PA0747, Probable aldehyde dehydrogenase in Pseudomonas aeruginosa [Q9I5I2]

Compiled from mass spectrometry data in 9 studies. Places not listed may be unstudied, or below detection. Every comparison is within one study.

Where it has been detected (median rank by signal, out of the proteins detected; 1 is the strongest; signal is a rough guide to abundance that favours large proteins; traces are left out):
* cultured cells; rank 780 of 3300 (7 studies, 460 to 1900)
* cultured cells (Pseudomonas aeruginosa with Pseudomonas phage WCHPA-P1); rank 1200 of 3400 (1 study)
* cultured cells (Pseudomonas aeruginosa with Pseudomonas phage phiKZ); rank 1600 of 3000 (2 studies, 1500 to 1700)